**Whole-cell proteome of FAM114A1/FAM114A2 double-knockout versus parental human U2OS cells**

FAM114A1 and FAM114A2 are cytosolic paralogues that sit on COPI vesicles at the early Golgi and bind basic residues in the cytoplasmic tails of Golgi-resident membrane proteins. They are candidate adaptors for recycling Golgi enzymes. Both genes were deleted together by CRISPR-Cas9 in U2OS osteosarcoma cells, and the knockout line was compared with wild-type cells by whole-cell TMT proteomics.

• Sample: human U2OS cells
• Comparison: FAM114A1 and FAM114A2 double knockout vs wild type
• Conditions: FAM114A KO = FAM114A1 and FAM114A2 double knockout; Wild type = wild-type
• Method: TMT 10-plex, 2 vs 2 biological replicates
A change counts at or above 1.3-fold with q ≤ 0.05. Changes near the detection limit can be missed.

Of 7967 proteins compared, 1 was higher and 4 lower in “FAM114A KO” than in “Wild type”.

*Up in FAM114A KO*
{"gene": "SPANXB1", "accession": "Q9NS25", "name": "Sperm protein associated with the nucleus on the X chromosome B1", "fold": "2.5×", "same_direction_in": "2/2"}

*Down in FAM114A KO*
{"gene": "CMBL", "accession": "Q96DG6", "name": "Carboxymethylenebutenolidase homolog", "fold": "5×", "same_direction_in": "2/2"}
{"gene": "FAM114A2", "accession": "Q9NRY5", "name": "Protein FAM114A2", "fold": "3×", "same_direction_in": "2/2"}
{"gene": "PRTFDC1", "accession": "Q9NRG1", "name": "Phosphoribosyltransferase domain-containing protein 1", "fold": "2.5×", "same_direction_in": "2/2"}
{"gene": "FAM114A1", "accession": "Q8IWE2", "name": "Protein NOXP20", "fold": "2.4×", "same_direction_in": "2/2"}

Apart from FAM114A2 and FAM114A1 themselves, very few proteins shift. The other changes are CMBL (down 5.0x), PRTFDC1 (down 2.5x) and SPANXB1 (up 2.5x), none of them Golgi residents. Because the knockout is a single clone derived from one sorted cell, these few changes may reflect clonal variation rather than loss of FAM114A.